**LTC4S (Leukotriene C4 synthase) in Sus scrofa [I3LEI1]**

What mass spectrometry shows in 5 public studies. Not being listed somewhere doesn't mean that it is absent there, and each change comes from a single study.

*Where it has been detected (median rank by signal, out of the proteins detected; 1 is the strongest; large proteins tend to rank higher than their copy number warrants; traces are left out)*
pancreas — rank 140 of 6500 (2 studies, 100 to 180)
liver — rank 960 of 3700 (2 studies, 820 to 1100)

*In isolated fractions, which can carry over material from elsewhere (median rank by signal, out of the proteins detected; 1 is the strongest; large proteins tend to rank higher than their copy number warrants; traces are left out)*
liver, microsomes — rank 300 of 1800 (1 study)